MDH1, Malate dehydrogenase in Macaca fascicularis

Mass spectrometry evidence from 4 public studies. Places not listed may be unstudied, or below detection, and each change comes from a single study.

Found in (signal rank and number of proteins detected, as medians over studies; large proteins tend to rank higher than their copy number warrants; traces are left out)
* liver — rank 120 of 4300 (1 study)
* sperm — rank 270 of 1500 (1 study)
* cerebrospinal fluid — rank 180 of 640 (1 study)

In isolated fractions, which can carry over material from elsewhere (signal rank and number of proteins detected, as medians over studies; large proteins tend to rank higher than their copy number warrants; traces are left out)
* cerebral cortex, synaptosomes — rank 42 of 7900 (1 study)